## PEP-CTERM protein-sorting domain-containing protein (Amuc_0990) in Akkermansia muciniphila [B2UQT4]

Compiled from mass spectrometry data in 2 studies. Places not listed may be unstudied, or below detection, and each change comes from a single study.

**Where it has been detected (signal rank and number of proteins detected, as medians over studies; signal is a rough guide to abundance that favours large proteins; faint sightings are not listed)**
- cultured cells — #950 of 1400 (1 study)
- feces (Mus musculus with Bacteroides caecimuris with Akkermansia muciniphila) — #2000 of 3900 (1 study)

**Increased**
- feces of gnotobiotic mice colonized with Bacteroides caecimuris; added Akkermansia muciniphila vs Bacteroides caecimuris alone, in control mice: quantified only in wild type, +Akkermansia (n=6)
- feces of gnotobiotic mice colonized with Bacteroides caecimuris; added Akkermansia muciniphila vs Bacteroides caecimuris alone, in Hsp60-deleted mice: quantified only in Hsp60 deletion, +Akkermansia (n=6)